## Streptomyces coelicolor SCO2885 (Carboxymuconolactone decarboxylase-like domain-containing protein)

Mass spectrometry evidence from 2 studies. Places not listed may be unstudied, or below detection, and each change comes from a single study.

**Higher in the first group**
- 65 h vs 33 h after inoculation (after vs before phosphate depletion), in mycelium of Streptomyces coelicolor M1152 from batch fermentations: 2x (n=3)
- strain 2H1A vs wild type, in Streptomyces coelicolor colonies grown on SFM agar: 1.9x (n=3)
- strain 2H1I vs wild type, in Streptomyces coelicolor colonies grown on SFM agar: 3.1x (n=3)
- strain 9H1A vs wild type, in Streptomyces coelicolor colonies grown on SFM agar: 4.4x (n=3)